Caenorhabditis elegans CELE_T19D12.1 VWFA domain-containing protein [Q22579]

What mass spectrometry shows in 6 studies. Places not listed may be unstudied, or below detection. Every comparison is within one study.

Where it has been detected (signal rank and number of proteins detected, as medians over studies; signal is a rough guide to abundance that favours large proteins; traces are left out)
intestine | #1100 of 2100 (1 study)
whole body | #2300 of 5100 (3 studies, 2100 to 2600)
young adult | #2400 of 4900 (1 study)

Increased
UV-B (60 mJ/cm2, 6 h) vs mock treatment [whole L1 larvae of Caenorhabditis elegans (wild type N2)]: 1.5-fold (n=5)
day 5 vs day 1 of adulthood, wild type [whole adult C. elegans worms]: 2.7-fold (n=4)
day 15 vs day 1 of adulthood, wild type [whole adult C. elegans worms]: 2.5-fold (n=4)
daf-2(e1370) vs wild type, both at day 15 of adulthood [whole adult C. elegans worms]: 1.6-fold (n=4)

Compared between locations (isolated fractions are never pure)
gonad vs intestine, single-worm tissue [Caenorhabditis elegans]: quantified only in intestine, 1 worm (n=6)
gonad vs intestine, tissue pooled from five worms [Caenorhabditis elegans]: quantified only in intestine, 5 worms (n=4)
gonad vs intestine [Caenorhabditis elegans]: quantified only in intestine (n=3)